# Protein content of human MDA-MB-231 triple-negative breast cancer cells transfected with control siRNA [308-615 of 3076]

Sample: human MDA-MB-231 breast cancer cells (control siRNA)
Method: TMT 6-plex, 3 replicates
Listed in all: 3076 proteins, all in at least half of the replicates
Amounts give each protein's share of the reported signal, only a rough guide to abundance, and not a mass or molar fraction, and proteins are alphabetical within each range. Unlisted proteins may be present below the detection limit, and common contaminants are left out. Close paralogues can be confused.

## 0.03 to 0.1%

| gene name | name |
| --- | --- |
| AARS1 | Alanine--tRNA ligase, cytoplasmic |
| ABCF2 | ATP-binding cassette sub-family F member 2 |
| ACADVL | Very long-chain specific acyl-CoA dehydrogenase, mitochondrial |
| ACAT1 | Acetyl-CoA acetyltransferase, mitochondrial |
| ACO1 | Cytoplasmic aconitate hydratase |
| ACSL4 | Long-chain-fatty-acid--CoA ligase 4 |
| ACTL6A | Actin-like protein 6A |
| ACTR1A | Alpha-centractin |
| ACTR2 | Actin-related protein 2 |
| ACTR3 | Actin-related protein 3 |
| ADH5 | Alcohol dehydrogenase class-3 |
| ADK | Adenosine kinase |
| ADSS2 | Adenylosuccinate synthetase isozyme 2 |
| AIFM1 | Apoptosis-inducing factor 1, mitochondrial |
| AIMP1 | Aminoacyl tRNA synthase complex-interacting multifunctional protein 1 |
| AKR1B1 | Aldo-keto reductase family 1 member B1 |
| ALDH18A1 | Delta-1-pyrroline-5-carboxylate synthase |
| ALDH7A1 | Alpha-aminoadipic semialdehyde dehydrogenase |
| ALDH9A1 | 4-trimethylaminobutyraldehyde dehydrogenase |
| ANXA7 | Annexin A7 |
| AP2A1 | AP-2 complex subunit alpha-1 |
| AP2M1 | AP-2 complex subunit mu |
| ARF1/ARF3 | ADP-ribosylation factor 1 |
| ARHGDIA | Rho GDP-dissociation inhibitor 1 |
| ARPC2 | Actin-related protein 2/3 complex subunit 2 |
| ASNS | Asparagine synthetase [glutamine-hydrolyzing] |
| ATAD3A | ATPase family AAA domain-containing protein 3A |
| ATIC | Bifunctional purine biosynthesis protein ATIC |
| ATP2B1/ATP2B2 | Plasma membrane calcium-transporting ATPase 1 |
| ATP5F1D | ATP synthase F(1) complex subunit delta, mitochondrial |
| BAG2 | BAG family molecular chaperone regulator 2 |
| BASP1 | Brain acid soluble protein 1 |
| BZW1 | eIF5-mimic protein 2 |
| CAD | Multifunctional protein CAD |
| CALU | Calumenin |
| CAND1 | Cullin-associated NEDD8-dissociated protein 1 |
| CAPZB | F-actin-capping protein subunit beta |
| CBR1 | Carbonyl reductase [NADPH] 1 |
| CKAP5 | Cytoskeleton-associated protein 5 |
| CLTB | Clathrin light chain B |
| CNDP2 | Cytosolic non-specific dipeptidase |
| CNN3 | Calponin-3 |
| COLGALT1 | Procollagen galactosyltransferase 1 |
| COPA | Coatomer subunit alpha |
| COPB2 | Coatomer subunit beta' |
| COPG1 | Coatomer subunit gamma-1 |
| CPNE1 | Copine-1 |
| CS | Citrate synthase, mitochondrial |
| CTNNA1 | Catenin alpha-1 |
| CTPS1 | CTP synthase 1 |
| DCTN2 | Dynactin subunit 2 |
| DDB1 | DNA damage-binding protein 1 |
| DDOST | Dolichyl-diphosphooligosaccharide--protein glycosyltransferase 48 kDa subunit |
| DDX24 | ATP-dependent RNA helicase DDX24 |
| DDX39B | Spliceosome RNA helicase DDX39B |
| DDX3X/DDX3Y | ATP-dependent RNA helicase DDX3X |
| DEK | Protein DEK |
| DIAPH1 | Protein diaphanous homolog 1 |
| DNAJA1 | DnaJ homolog subfamily A member 1 |
| DNAJA2 | DnaJ homolog subfamily A member 2 |
| DNAJC7 | DnaJ homolog subfamily C member 7 |
| DNAJC8 | DnaJ homolog subfamily C member 8 |
| DNM2 | Dynamin-2 |
| DPYSL2 | Dihydropyrimidinase-related protein 2 |
| ECPAS | Proteasome adapter and scaffold protein ECM29 |
| EDF1 | Endothelial differentiation-related factor 1 |
| EFTUD2 | 116 kDa U5 small nuclear ribonucleoprotein component |
| EGFR | Epidermal growth factor receptor |
| EIF1AX/EIF1AY | Eukaryotic translation initiation factor 1A, X-chromosomal |
| EIF2A | Eukaryotic translation initiation factor 2A |
| EIF2S2 | Eukaryotic translation initiation factor 2 subunit 2 |
| EIF2S3/EIF2S3B | Eukaryotic translation initiation factor 2 subunit 3 |
| EIF3B | Eukaryotic translation initiation factor 3 subunit B |
| EIF3C/EIF3CL | Eukaryotic translation initiation factor 3 subunit C |
| EIF3F | Eukaryotic translation initiation factor 3 subunit F |
| EIF3H | Eukaryotic translation initiation factor 3 subunit H |
| EIF3I | Eukaryotic translation initiation factor 3 subunit I |
| EIF3L | Eukaryotic translation initiation factor 3 subunit L |
| EIF4A3 | Eukaryotic initiation factor 4A-III |
| EIF4B | Eukaryotic translation initiation factor 4B |
| EIF5B | Eukaryotic translation initiation factor 5B |
| ELAVL1 | ELAV-like protein 1 |
| EPB41L2 | Band 4.1-like protein 2 |
| EPHA2 | Ephrin type-A receptor 2 |
| ERLIN1 | Erlin-1 |
| ERP29 | Endoplasmic reticulum resident protein 29 |
| FABP5 | Fatty acid-binding protein 5 |
| FARSB | Phenylalanine--tRNA ligase beta subunit |
| FEN1 | Flap endonuclease 1 |
| FKBP1A | Peptidyl-prolyl cis-trans isomerase FKBP1A |
| G3BP1 | Ras GTPase-activating protein-binding protein 1 |
| G6PD | Glucose-6-phosphate 1-dehydrogenase |
| GART | Trifunctional purine biosynthetic protein adenosine-3 |
| GBE1 | 1,4-alpha-glucan-branching enzyme |
| GLOD4 | Glyoxalase domain-containing protein 4 |
| GLUD1/GLUD2 | Glutamate dehydrogenase 1, mitochondrial |
| GMPS | GMP synthase [glutamine-hydrolyzing] |
| GNB2 | Guanine nucleotide-binding protein G(I)/G(S)/G(T) subunit beta-2 |
| GNPDA1 | Glucosamine-6-phosphate deaminase 1 |
| GSTP1 | Glutathione S-transferase P |
| GTPBP4 | GTP-binding protein 4 |
| H2AX | Histone H2AX |
| HADH | Hydroxyacyl-coenzyme A dehydrogenase, mitochondrial |
| HADHA | Trifunctional enzyme subunit alpha, mitochondrial |
| HADHB | Trifunctional enzyme subunit beta, mitochondrial |
| HDLBP | Vigilin |
| HINT1 | Adenosine 5'-monophosphoramidase HINT1 |
| HLA-B | HLA class I histocompatibility antigen, B alpha chain |
| HMGA1 | High mobility group protein HMG-I/HMG-Y |
| HNRNPA3 | Heterogeneous nuclear ribonucleoprotein A3 |
| HNRNPF | Heterogeneous nuclear ribonucleoprotein F |
| HNRNPH3 | Heterogeneous nuclear ribonucleoprotein H3 |
| HNRNPR | Heterogeneous nuclear ribonucleoprotein R |
| HSPA4L | Heat shock 70 kDa protein 4L |
| HSPB1 | Heat shock protein beta-1 |
| IMMT | MICOS complex subunit MIC60 |
| ITGA2 | Integrin alpha-2 |
| ITGA3 | Integrin alpha-3 |
| ITGA6 | Integrin alpha-6 |
| KARS1 | Lysine--tRNA ligase |
| KHDRBS1 | KH domain-containing, RNA-binding, signal transduction-associated protein 1 |
| KLC1 | Kinesin light chain 1 |
| KPNA4 | Importin subunit alpha-3 |
| KTN1 | Kinectin |
| LAP3 | Cytosol aminopeptidase |
| LMNB2 | Lamin-B2 |
| LONP1 | Lon protease homolog, mitochondrial |
| LTA4H | Leukotriene A-4 hydrolase |
| LUC7L2 | Putative RNA-binding protein Luc7-like 2 |
| MACROH2A1 | Core histone macro-H2A.1 |
| MAPRE1 | Microtubule-associated protein RP/EB family member 1 |
| MARCKS | Myristoylated alanine-rich C-kinase substrate |
| MAT2A | S-adenosylmethionine synthase isoform type-2 |
| MCM3 | DNA replication licensing factor MCM3 |
| MFAP3/MFAP3L | Microfibril-associated glycoprotein 3 |
| MKI67 | Proliferation marker protein Ki-67 |
| MVP | Major vault protein |
| MYH10 | Myosin-10 |
| MYL12A/MYL12B/MYL9 | Myosin regulatory light chain 12A |
| MYO1C | Unconventional myosin-Ic |
| NACA | Nascent polypeptide-associated complex subunit alpha |
| NAP1L1 | Nucleosome assembly protein 1-like 1 |
| NARS1 | Asparagine--tRNA ligase, cytoplasmic |
| NASP | Nuclear autoantigenic sperm protein |
| NIBAN2 | Protein Niban 2 |
| NOP56 | Nucleolar protein 56 |
| NPC2 | NPC intracellular cholesterol transporter 2 |
| NRDC | Nardilysin |
| NSF | Vesicle-fusing ATPase |
| NUMA1 | Nuclear mitotic apparatus protein 1 |
| OLA1 | Obg-like ATPase 1 |
| OXSR1 | Serine/threonine-protein kinase OSR1 |
| PAK2 | Serine/threonine-protein kinase PAK 2 |
| PAPSS2 | Bifunctional 3'-phosphoadenosine 5'-phosphosulfate synthase 2 |
| PCBP1 | Poly(rC)-binding protein 1 |
| PCBP2 | Poly(rC)-binding protein 2 |
| PCNA | Proliferating cell nuclear antigen |
| PDCD5 | Programmed cell death protein 5 |
| PDHA1 | Pyruvate dehydrogenase E1 component subunit alpha, somatic form, mitochondrial |
| PEBP1 | Phosphatidylethanolamine-binding protein 1 |
| PGM2 | Phosphopentomutase |
| PGRMC2 | Membrane-associated progesterone receptor component 2 |
| PHB1 | Prohibitin 1 |
| PLS1 | Plastin-1 |
| PNP | Purine nucleoside phosphorylase |
| PPA1 | Inorganic pyrophosphatase |
| PPIF | Peptidyl-prolyl cis-trans isomerase F, mitochondrial |
| PPM1G | Protein phosphatase 1G |
| PRDX5 | Peroxiredoxin-5, mitochondrial |
| PRKAR2A | cAMP-dependent protein kinase type II-alpha regulatory subunit |
| PRMT1 | Protein arginine N-methyltransferase 1 |
| PRPF19 | Pre-mRNA-processing factor 19 |
| PRRC2C | Protein PRRC2C |
| PSAP | Prosaposin |
| PSMA1 | Proteasome subunit alpha type-1 |
| PSMA2 | Proteasome subunit alpha type-2 |
| PSMA4 | Proteasome subunit alpha type-4 |
| PSMA5 | Proteasome subunit alpha type-5 |
| PSMB1 | Proteasome subunit beta type-1 |
| PSMB4 | Proteasome subunit beta type-4 |
| PSMB5 | Proteasome subunit beta type-5 |
| PSMB6 | Proteasome subunit beta type-6 |
| PSMC3 | 26S proteasome regulatory subunit 6A |
| PSMC4 | 26S proteasome regulatory subunit 6B |
| PSMC6 | 26S proteasome regulatory subunit 10B |
| PSMD12 | 26S proteasome non-ATPase regulatory subunit 12 |
| PSMD4 | 26S proteasome non-ATPase regulatory subunit 4 |
| PSMD6 | 26S proteasome non-ATPase regulatory subunit 6 |
| PSME3 | Proteasome activator complex subunit 3 |
| PTGES3 | Prostaglandin E synthase 3 |
| PTMA | Prothymosin alpha |
| PTPN1 | Tyrosine-protein phosphatase non-receptor type 1 |
| PYGB | Glycogen phosphorylase, brain form |
| QARS1 | Glutamine--tRNA ligase |
| RAB18 | Ras-related protein Rab-18 |
| RAB5C | Ras-related protein Rab-5C |
| RAB6A | Ras-related protein Rab-6A |
| RAC1/RAC3 | Ras-related C3 botulinum toxin substrate 1 |
| RALY | RNA-binding protein Raly |
| RAP1B/RAP1A/RAP1BL | Ras-related protein Rap-1b |
| RBBP4 | Histone-binding protein RBBP4 |
| RBM14 | RNA-binding protein 14 |
| RBM39 | RNA-binding protein 39 |
| RCC2 | Protein RCC2 |
| RCN1 | Reticulocalbin-1 |
| RPA1 | Replication protein A 70 kDa DNA-binding subunit |
| RPL10/RPL10L | Large ribosomal subunit protein uL16 |
| RPL10A | Large ribosomal subunit protein uL1 |
| RPL11 | Large ribosomal subunit protein uL5 |
| RPL14 | Large ribosomal subunit protein eL14 |
| RPL15 | Large ribosomal subunit protein eL15 |
| RPL18 | Large ribosomal subunit protein eL18 |
| RPL18A | Large ribosomal subunit protein eL20 |
| RPL21 | Large ribosomal subunit protein eL21 |
| RPL22 | Large ribosomal subunit protein eL22 |
| RPL23A | Large ribosomal subunit protein uL23 |
| RPL26/RPL26L1 | Large ribosomal subunit protein uL24 |
| RPL27 | Large ribosomal subunit protein eL27 |
| RPL28 | Large ribosomal subunit protein eL28 |
| RPL31 | Large ribosomal subunit protein eL31 |
| RPL32 | Large ribosomal subunit protein eL32 |
| RPL35 | Large ribosomal subunit protein uL29 |
| RPL36 | Large ribosomal subunit protein eL36 |
| RPL37A | Large ribosomal subunit protein eL43 |
| RPL9 | Large ribosomal subunit protein uL6 |
| RPS13 | Small ribosomal subunit protein uS15 |
| RPS15A | Small ribosomal subunit protein uS8 |
| RPS16 | Small ribosomal subunit protein uS9 |
| RPS17 | Small ribosomal subunit protein eS17 |
| RPS19 | Small ribosomal subunit protein eS19 |
| RPS20 | Small ribosomal subunit protein uS10 |
| RPS21 | Small ribosomal subunit protein eS21 |
| RPS23 | Small ribosomal subunit protein uS12 |
| RPS25 | Small ribosomal subunit protein eS25 |
| RPSA | Small ribosomal subunit protein uS2 |
| RRM1 | Ribonucleoside-diphosphate reductase large subunit |
| RUVBL1 | RuvB-like 1 |
| S100A11 | Protein S100-A11 |
| S100A6 | Protein S100-A6 |
| SARS1 | Serine--tRNA ligase, cytoplasmic |
| SBDS | Ribosome maturation protein SBDS |
| SCRN1 | Secernin-1 |
| SEC22B | Vesicle-trafficking protein SEC22b |
| SEPTIN7 | Septin-7 |
| SEPTIN9 | Septin-9 |
| SERPINB6 | Serpin B6 |
| SERPINH1 | Serpin H1 |
| SET/SETSIP | Protein SET |
| SF3B1 | Splicing factor 3B subunit 1 |
| SF3B3 | Splicing factor 3B subunit 3 |
| SH3GL1 | Endophilin-A2 |
| SH3KBP1 | SH3 domain-containing kinase-binding protein 1 |
| SKP1 | S-phase kinase-associated protein 1 |
| SLC1A5 | Neutral amino acid transporter B(0) |
| SLC25A24 | Mitochondrial adenyl nucleotide antiporter SLC25A24 |
| SLC2A1 | Solute carrier family 2, facilitated glucose transporter member 1 |
| SMC1A | Structural maintenance of chromosomes protein 1A |
| SMC2 | Structural maintenance of chromosomes protein 2 |
| SMS | Spermine synthase |
| SNRPA | U1 small nuclear ribonucleoprotein A |
| SNRPD2 | Small nuclear ribonucleoprotein Sm D2 |
| SOD1 | Superoxide dismutase [Cu-Zn] |
| SPANXB1 | Sperm protein associated with the nucleus on the X chromosome B1 |
| SQSTM1 | Sequestosome-1 |
| SRP72 | Signal recognition particle subunit SRP72 |
| SRPRA | Signal recognition particle receptor subunit alpha |
| SRRM2 | Serine/arginine repetitive matrix protein 2 |
| SRSF1 | Serine/arginine-rich splicing factor 1 |
| SRSF6 | Serine/arginine-rich splicing factor 6 |
| SSBP1 | Single-stranded DNA-binding protein, mitochondrial |
| SSR4 | Translocon-associated protein subunit delta |
| ST13/ST13P5/ST13P4 | Hsc70-interacting protein |
| SUB1 | Activated RNA polymerase II transcriptional coactivator p15 |
| SUMO2 | Small ubiquitin-related modifier 2 |
| SUPT16H | FACT complex subunit SPT16 |
| TBCA | Tubulin-specific chaperone A |
| TES | Testin |
| THRAP3 | Thyroid hormone receptor-associated protein 3 |
| TIMM44 | Mitochondrial import inner membrane translocase subunit TIM44 |
| TJP2 | Tight junction protein 2 |
| TMOD3 | Tropomodulin-3 |
| TMPO | Lamina-associated polypeptide 2, isoform alpha |
| TMSB4X | Thymosin beta-4 |
| TNPO1 | Transportin-1 |
| TOMM34 | Mitochondrial import receptor subunit TOM34 |
| TOMM70 | Mitochondrial import receptor subunit TOM70 |
| TPD52L2 | Tumor protein D54 |
| TPM3 | Tropomyosin alpha-3 chain |
| TRAP1 | Heat shock protein 75 kDa, mitochondrial |
| TRIM25 | E3 ubiquitin/ISG15 ligase TRIM25 |
| TUBB | Tubulin beta chain |
| TUBB6 | Tubulin beta-6 chain |
| TXNL1 | Thioredoxin-like protein 1 |
| TXNRD1 | Thioredoxin reductase 1, cytoplasmic |
| UBA1 | Ubiquitin-like modifier-activating enzyme 1 |
| UBA6 | Ubiquitin-like modifier-activating enzyme 6 |
| UBAP2L | Ubiquitin-associated protein 2-like |
| UBE2M | NEDD8-conjugating enzyme Ubc12 |
| UBE2N/UBE2NL | Ubiquitin-conjugating enzyme E2 N |
| UFM1 | Ubiquitin-fold modifier 1 |
| UGP2 | UTP--glucose-1-phosphate uridylyltransferase |
| UPF1 | Regulator of nonsense transcripts 1 |
| USO1 | General vesicular transport factor p115 |
| WARS1 | Tryptophan--tRNA ligase, cytoplasmic |
| YBX1 | Y-box-binding protein 1 |
| YWHAG | 14-3-3 protein gamma |
| YWHAH | 14-3-3 protein eta |
| YWHAQ | 14-3-3 protein theta |